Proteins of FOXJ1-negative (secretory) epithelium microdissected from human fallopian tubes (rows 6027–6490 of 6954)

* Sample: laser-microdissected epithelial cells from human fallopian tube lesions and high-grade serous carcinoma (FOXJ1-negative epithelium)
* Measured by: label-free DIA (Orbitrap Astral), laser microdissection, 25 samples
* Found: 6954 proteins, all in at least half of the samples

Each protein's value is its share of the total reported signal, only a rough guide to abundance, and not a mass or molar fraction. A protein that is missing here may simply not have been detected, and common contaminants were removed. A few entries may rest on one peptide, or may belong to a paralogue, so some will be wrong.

rank,symbol,abundance (ppm),detected in
6027,ZFAND6,10,22/25
6028,CLK3,10,17/25
6029,MSTO1,10,14/25
6030,TMEM35B,10,19/25
6031,WDSUB1,10,23/25
6032,HMG20B,10,20/25
6033,MON1B,10,17/25
6034,SH2D4A,10,20/25
6035,PEX16,10,21/25
6036,B3GALT6,10,22/25
6037,TEX2,10,18/25
6038,AAMP,10,23/25
6039,S100P,10,13/25
6040,PIAS1,10,21/25
6041,CDC14A,10,21/25
6042,METTL17,10,20/25
6043,PATJ,10,19/25
6044,DLG2,10,17/25
6045,CLIC3,10,15/25
6046,PDSS2,10,24/25
6047,PRKAR1B,10,20/25
6048,HDDC3,10,22/25
6049,HLA-DPA1,10,17/25
6050,HCFC2,10,18/25
6051,CTBS,10,22/25
6052,PSTPIP2,10,16/25
6053,KLHDC9,10,21/25
6054,CNOT8,10,19/25
6055,AFM,10,17/25
6056,UCHL1,10,15/25
6057,PMS1,10,19/25
6058,SECISBP2L,10,19/25
6059,STON2,10,20/25
6060,NHS,10,20/25
6061,UIMC1,10,20/25
6062,GREB1,10,20/25
6063,CROT,10,22/25
6064,GAS8,10,18/25
6065,ANKRD27,10,21/25
6066,PACSIN3,10,18/25
6067,RAD17,10,23/25
6068,ZBBX,10,19/25
6069,ARL15,10,23/25
6070,TRPS1,10,18/25
6071,CDK16,10,22/25
6072,BCKDHB,10,22/25
6073,COX6A1,10,22/25
6074,CAAP1,10,18/25
6075,DNAH12,10,19/25
6076,CBX7,10,22/25
6077,PRTN3,10,15/25
6078,MMP7,10,15/25
6079,WDR38,10,19/25
6080,ZNF609,10,19/25
6081,MAFG,10,17/25
6082,NDUFC2-KCTD14/NDUFC2,10,18/25
6083,NSMCE3,10,24/25
6084,CWF19L2,9.9,22/25
6085,TXNIP,9.9,20/25
6086,SAMD4B,9.9,22/25
6087,MPHOSPH6,9.9,25/25
6088,CREG1,9.9,18/25
6089,TMEM126B,9.9,17/25
6090,FAM81B,9.9,16/25
6091,CEP83,9.9,19/25
6092,LENG1,9.9,22/25
6093,ARID4B,9.9,16/25
6094,FGD2,9.9,16/25
6095,TTC33,9.9,25/25
6096,GPC1,9.9,17/25
6097,INPP4A,9.9,16/25
6098,KAT2A,9.8,17/25
6099,TAF5L,9.8,20/25
6100,FHAD1,9.8,16/25
6101,SERPINA4,9.8,23/25
6102,SMCR8,9.8,24/25
6103,PFKFB3,9.8,22/25
6104,UBE2J1,9.8,16/25
6105,F13A1,9.8,17/25
6106,SPPL2B,9.8,20/25
6107,RNASEH2B,9.8,23/25
6108,TAF10,9.8,21/25
6109,UGT8,9.8,22/25
6110,POLE4,9.8,21/25
6111,CFAP90,9.8,19/25
6112,AP5Z1,9.8,20/25
6113,DYNC2I1,9.7,24/25
6114,PLCB3,9.7,18/25
6115,APOBR,9.7,18/25
6116,CCNY,9.7,23/25
6117,HACL1,9.7,23/25
6118,VPS13D,9.7,23/25
6119,RBSN,9.7,19/25
6120,ZNF688,9.7,18/25
6121,SERPINA12,9.7,17/25
6122,CFAP70,9.7,21/25
6123,AMY1B/AMY1C/AMY1A,9.7,22/25
6124,OLFML1,9.7,15/25
6125,BAG4,9.6,21/25
6126,ZNF574,9.6,22/25
6127,TIMM10,9.6,20/25
6128,ALOX15B,9.6,14/25
6129,DTWD2,9.6,23/25
6130,PI4KB,9.6,25/25
6131,DHRSX,9.6,16/25
6132,ARIH2,9.6,22/25
6133,WRAP73,9.6,21/25
6134,GSTCD,9.6,22/25
6135,CDC123,9.6,19/25
6136,HMGN4,9.6,20/25
6137,ELP6,9.6,23/25
6138,CADM3,9.6,13/25
6139,UCK2,9.5,18/25
6140,RELB,9.5,19/25
6141,DESI1,9.5,19/25
6142,PPIL6,9.5,14/25
6143,OSBPL11,9.5,17/25
6144,CARD11,9.5,18/25
6145,CPM,9.5,20/25
6146,HECTD4,9.5,24/25
6147,MYL6B,9.5,23/25
6148,GNB1L,9.5,20/25
6149,GMFG,9.5,15/25
6150,C1orf198,9.5,18/25
6151,REEP4,9.5,19/25
6152,HOXB6,9.4,18/25
6153,AOX1,9.4,14/25
6154,IQCD,9.4,19/25
6155,KCNAB2,9.4,25/25
6156,RIBC2,9.4,14/25
6157,SPARCL1,9.4,22/25
6158,SIPA1L3,9.4,18/25
6159,ALG1,9.4,19/25
6160,TRMU,9.4,21/25
6161,RGS14,9.4,18/25
6162,RBM43,9.4,19/25
6163,RAVER2,9.4,19/25
6164,CDC37L1,9.4,18/25
6165,XXYLT1,9.4,17/25
6166,CFAP91,9.4,20/25
6167,STRIP1,9.3,18/25
6168,DGUOK,9.3,22/25
6169,ATAT1,9.3,21/25
6170,MED15,9.3,15/25
6171,KIF1C,9.3,20/25
6172,TASP1,9.3,22/25
6173,SDK2,9.3,13/25
6174,SLC9A6,9.3,21/25
6175,PLTP,9.3,20/25
6176,RUNDC1,9.3,19/25
6177,POLR3H,9.3,21/25
6178,COQ10B,9.3,15/25
6179,RSRC1,9.3,23/25
6180,CDK20,9.2,15/25
6181,FBRS,9.2,21/25
6182,SCYL3,9.2,24/25
6183,ITIH5,9.2,16/25
6184,SMUG1,9.2,24/25
6185,ARMC6,9.2,20/25
6186,PIERCE2,9.2,16/25
6187,ARHGAP9,9.2,21/25
6188,SRSF6,9.2,19/25
6189,FKBP7,9.2,20/25
6190,MADD,9.2,22/25
6191,AMN1,9.2,18/25
6192,CRPPA,9.2,20/25
6193,MACO1,9.2,18/25
6194,SLC7A2,9.2,19/25
6195,CYP1B1,9.2,14/25
6196,TMCC1,9.2,18/25
6197,SHKBP1,9.2,18/25
6198,DENND4B,9.2,15/25
6199,YDJC,9.2,20/25
6200,TECPR1,9.2,19/25
6201,PYGO2,9.2,24/25
6202,MRM3,9.2,17/25
6203,CYP7B1,9.2,16/25
6204,DYM,9.1,22/25
6205,EPN3,9.1,23/25
6206,TMEM168,9.1,20/25
6207,TTC13,9.1,18/25
6208,CDH12,9.1,19/25
6209,ZNF672,9.1,18/25
6210,PTAR1,9.1,19/25
6211,MRPL34,9.1,20/25
6212,HBP1,9,19/25
6213,MED22,9,18/25
6214,MLPH,9,18/25
6215,DTHD1,9,19/25
6216,LPAR2,9,21/25
6217,GTF2A1,9,18/25
6218,TUSC1,9,19/25
6219,TXNDC15,9,19/25
6220,MAFF,9,17/25
6221,MRC2,9,15/25
6222,THAP12,8.9,17/25
6223,DGKQ,8.9,21/25
6224,DGKA,8.9,20/25
6225,FZD3,8.9,20/25
6226,PNMA8A,8.9,17/25
6227,LRCH3,8.9,21/25
6228,RASSF7,8.9,19/25
6229,TTC8,8.9,22/25
6230,DPH6,8.9,17/25
6231,STMN2,8.9,19/25
6232,C5orf22,8.9,16/25
6233,RSPH14,8.8,20/25
6234,JAG1,8.8,17/25
6235,TTC28,8.8,23/25
6236,CTTNBP2NL,8.8,23/25
6237,HAUS4,8.8,18/25
6238,HNF1B,8.8,15/25
6239,SLC30A7,8.8,19/25
6240,SRPK1,8.8,20/25
6241,TGS1,8.8,21/25
6242,GLCE,8.8,17/25
6243,CDC42EP5,8.8,16/25
6244,CKM,8.8,19/25
6245,GSPT2,8.8,20/25
6246,IGLV3-9,8.8,22/25
6247,ERCC1,8.8,23/25
6248,RTN3,8.8,24/25
6249,FAM32A,8.7,15/25
6250,CTNNBIP1,8.7,17/25
6251,IPO8,8.7,23/25
6252,SCLT1,8.7,17/25
6253,RC3H1,8.7,21/25
6254,CHD1,8.7,18/25
6255,AK6,8.7,20/25
6256,TDRP,8.7,22/25
6257,RSBN1,8.7,19/25
6258,RAD9A,8.7,22/25
6259,TLK2,8.7,20/25
6260,TMEM94,8.7,21/25
6261,TNRC6B,8.7,20/25
6262,AP5B1,8.7,22/25
6263,CHUK,8.7,23/25
6264,SHANK2,8.7,23/25
6265,LYSMD3,8.7,16/25
6266,DZIP1L,8.7,18/25
6267,ACD,8.7,16/25
6268,BASP1,8.7,24/25
6269,PRKD1,8.7,20/25
6270,NUDT12,8.6,17/25
6271,KANK3,8.6,17/25
6272,BAZ2A,8.6,20/25
6273,SAA4,8.6,15/25
6274,AFMID,8.6,19/25
6275,GUCY1B1,8.6,16/25
6276,NBEA,8.6,17/25
6277,GMIP,8.6,21/25
6278,MTSS2,8.6,19/25
6279,PXMP4,8.6,21/25
6280,UBE3B,8.6,21/25
6281,PRDM10,8.6,18/25
6282,SPATA17,8.6,15/25
6283,LACTB2,8.6,17/25
6284,USP3,8.5,14/25
6285,SDCCAG8,8.5,17/25
6286,DDX55,8.5,20/25
6287,MFHAS1,8.5,17/25
6288,UBE2O,8.5,25/25
6289,ALPL,8.5,16/25
6290,NXF3,8.5,18/25
6291,ATP11C,8.5,19/25
6292,RUFY3,8.5,17/25
6293,MICOS13,8.5,19/25
6294,POLR3D,8.5,19/25
6295,TSR3,8.5,19/25
6296,ELOVL1,8.4,17/25
6297,PPP1R9A,8.4,22/25
6298,UAP1L1,8.4,17/25
6299,DHCR24,8.4,16/25
6300,RNF215,8.4,15/25
6301,DCBLD2,8.4,18/25
6302,CCDC13,8.4,20/25
6303,IRS2,8.4,16/25
6304,HPS5,8.4,20/25
6305,PIEZO1,8.4,19/25
6306,SNX29,8.4,18/25
6307,HVCN1,8.3,19/25
6308,HAL,8.3,13/25
6309,CFAP276,8.3,19/25
6310,ZNF768,8.3,18/25
6311,MRPS18A,8.3,20/25
6312,MSI1,8.3,13/25
6313,CCDC71L,8.3,21/25
6314,PEX7,8.2,22/25
6315,CYP4B1,8.2,15/25
6316,FAM118B,8.2,19/25
6317,PTPN9,8.2,21/25
6318,VMA22,8.2,20/25
6319,TOP2A,8.2,14/25
6320,CYP2U1,8.2,24/25
6321,RFX2,8.2,17/25
6322,ARL6IP1,8.2,22/25
6323,TUBB2B,8.2,16/25
6324,ARHGAP45,8.2,21/25
6325,CDK11A,8.2,15/25
6326,CACNA2D1,8.2,16/25
6327,STK36,8.2,18/25
6328,PLOD2,8.2,17/25
6329,SPHK2,8.2,20/25
6330,SEPTIN1,8.2,19/25
6331,BPIFA1,8.2,17/25
6332,CPSF4,8.2,19/25
6333,TAOK2,8.2,18/25
6334,SMYD2,8.2,15/25
6335,STXBP4,8.2,19/25
6336,DCTN5,8.2,21/25
6337,ANK2,8.1,19/25
6338,SIRT1,8.1,21/25
6339,CSPP1,8.1,16/25
6340,TAX1BP1,8.1,19/25
6341,RGL3,8.1,16/25
6342,DPY19L1,8.1,15/25
6343,HAAO,8.1,19/25
6344,COMMD6,8.1,14/25
6345,NWD2,8.1,15/25
6346,HDAC8,8.1,21/25
6347,MNT,8.1,20/25
6348,UBE2Z,8.1,19/25
6349,PPM1F,8,18/25
6350,ARID5B,8,17/25
6351,CHD6,8,21/25
6352,FLVCR1,8,17/25
6353,RBM3,8,19/25
6354,PPP1R13B,8,22/25
6355,REPIN1,8,22/25
6356,SERPIND1,8,18/25
6357,SNAPC4,8,19/25
6358,ZDHHC20,8,16/25
6359,SLC43A3,8,16/25
6360,STON1,8,17/25
6361,PXMP2,7.9,17/25
6362,OGFOD2,7.9,25/25
6363,HEATR5A,7.9,19/25
6364,SLC26A2,7.9,19/25
6365,PLCB2,7.9,18/25
6366,RCN3,7.9,16/25
6367,HOXB5,7.9,14/25
6368,B2M,7.9,15/25
6369,FAM83B,7.9,18/25
6370,FUT11,7.9,19/25
6371,SOX17,7.9,20/25
6372,ZNF787,7.9,20/25
6373,CCNH,7.8,17/25
6374,MED26,7.8,17/25
6375,KPNA1,7.8,19/25
6376,NIPSNAP3B,7.8,16/25
6377,ZCRB1,7.8,24/25
6378,ANKRD13A,7.8,20/25
6379,ERI1,7.8,16/25
6380,SGK3,7.8,19/25
6381,PIK3CB,7.8,23/25
6382,CEP250,7.8,17/25
6383,ISG20,7.8,23/25
6384,DACH1,7.8,14/25
6385,FAM161B,7.8,15/25
6386,CTU1,7.8,17/25
6387,RMND5A,7.8,19/25
6388,AP4S1,7.8,24/25
6389,BGN,7.8,16/25
6390,CIBAR1,7.8,15/25
6391,CDK4,7.8,17/25
6392,KANSL3,7.7,18/25
6393,FILIP1,7.7,17/25
6394,FYB2,7.7,23/25
6395,LRGUK,7.7,15/25
6396,USP36,7.7,20/25
6397,CA3,7.7,14/25
6398,CEP78,7.7,19/25
6399,TSPAN8,7.7,17/25
6400,NEK4,7.7,14/25
6401,SNIP1,7.7,23/25
6402,TCTN1,7.7,16/25
6403,ZNF608,7.7,20/25
6404,GPATCH4,7.6,19/25
6405,SDC4,7.6,23/25
6406,GSDME,7.6,17/25
6407,PTOV1,7.6,19/25
6408,SLITRK5,7.6,13/25
6409,RILP,7.6,18/25
6410,GPATCH11,7.6,20/25
6411,BPIFB1,7.6,16/25
6412,HEATR6,7.6,22/25
6413,GYG2,7.6,18/25
6414,ARHGAP39,7.6,16/25
6415,GABARAPL2,7.6,17/25
6416,CFAP210,7.5,15/25
6417,ABHD6,7.5,18/25
6418,DAW1,7.5,15/25
6419,FAS,7.5,19/25
6420,RBFA,7.5,13/25
6421,PPP1R3G,7.5,13/25
6422,EFCAB6,7.5,16/25
6423,GTF2H2/GTF2H2C,7.5,18/25
6424,IMPA2,7.5,15/25
6425,EPC1,7.5,18/25
6426,PRH1,7.5,21/25
6427,LRRK1,7.5,15/25
6428,SDCBP2,7.4,16/25
6429,PKD2,7.4,19/25
6430,ADHFE1,7.4,23/25
6431,TFDP1,7.4,15/25
6432,NKIRAS1,7.4,22/25
6433,SDE2,7.4,19/25
6434,ATG2A,7.4,22/25
6435,HSP90AB2P,7.4,14/25
6436,SPECC1,7.4,14/25
6437,TRIT1,7.4,18/25
6438,ZNF280D,7.3,21/25
6439,KPTN,7.3,24/25
6440,ID4,7.3,17/25
6441,MCUB,7.3,17/25
6442,PLA2G15,7.3,18/25
6443,MTARC1,7.3,17/25
6444,YIPF5,7.3,21/25
6445,NOSIP,7.3,20/25
6446,CTTNBP2,7.3,17/25
6447,EDEM3,7.3,16/25
6448,NSUN6,7.3,16/25
6449,TMEM161A,7.3,15/25
6450,DDX59,7.3,16/25
6451,SNRNP35,7.3,19/25
6452,MIEF1,7.3,16/25
6453,CHORDC1,7.3,22/25
6454,BTRC,7.3,18/25
6455,AMOT,7.2,18/25
6456,TCF12,7.2,16/25
6457,SEPTIN5,7.2,16/25
6458,LMBR1,7.2,19/25
6459,PGAP1,7.2,20/25
6460,C1orf122,7.2,15/25
6461,MINDY3,7.2,21/25
6462,PPP2R5C,7.2,17/25
6463,MINDY1,7.2,18/25
6464,NOTCH2,7.2,22/25
6465,CD8A,7.2,16/25
6466,DXO,7.2,14/25
6467,C15orf39,7.1,21/25
6468,LRRC49,7.1,16/25
6469,TMCC3,7.1,15/25
6470,RPF1,7.1,17/25
6471,ERICH5,7.1,16/25
6472,SOX5,7.1,21/25
6473,IQCA1,7.1,17/25
6474,TFPT,7.1,24/25
6475,MAU2,7.1,23/25
6476,OSBPL2,7.1,22/25
6477,COX19,7.1,19/25
6478,CCDC157,7.1,17/25
6479,AAGAB,7.1,19/25
6480,PAWR,7.1,20/25
6481,ALDH1A3,7.1,13/25
6482,NFKBIB,7.1,23/25
6483,CD14,7.1,18/25
6484,PRKX,7,16/25
6485,APOL1,7,18/25
6486,ZKSCAN1,7,22/25
6487,TGIF2,7,19/25
6488,MAPKAPK3,7,16/25
6489,DUSP22,7,17/25
6490,RETSAT,7,20/25